Subtilisin-like protease SBT4.12 (SBT4.12) in Arabidopsis thaliana

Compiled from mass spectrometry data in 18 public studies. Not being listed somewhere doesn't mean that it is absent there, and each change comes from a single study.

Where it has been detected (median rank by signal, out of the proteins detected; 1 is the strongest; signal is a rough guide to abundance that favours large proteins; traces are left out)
- root | #450 of 5700 (6 studies, 260 to 700)
- whole plant | #1800 of 4600 (3 studies, 1400 to 3300)
- seedling | #2200 of 5200 (8 studies, middle half 1600 to 2800)

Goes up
- G. diazotrophicus PAL5 volatiles (21 days) vs no volatiles [roots of Arabidopsis thaliana seedlings]: 9.5x (n=3)
- 10 mM KNO3 vs 1 mM KNO3, in Col-0 wild type [roots of 11-day-old Arabidopsis thaliana seedlings]: 1.7x (n=4)

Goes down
- var1-1 mutant vs wild type, under cold stress at 12 °C [whole Arabidopsis thaliana plants]: 1.8x (n=3)
- nitrogen starvation vs control with nitrogen [Arabidopsis thaliana Col-0 plants]: 1.9x (n=4)
- nitrogen starvation vs control with nitrogen, in atg5 knockout [Arabidopsis thaliana plants]: 4.1x (n=4)
- nitrogen starvation vs control with nitrogen, in atg7 knockout [Arabidopsis thaliana plants]: 2.7x (n=4)
- nitrogen starvation vs control with nitrogen, in atg8 nine-gene mutant [Arabidopsis thaliana plants]: 2.9x (n=4)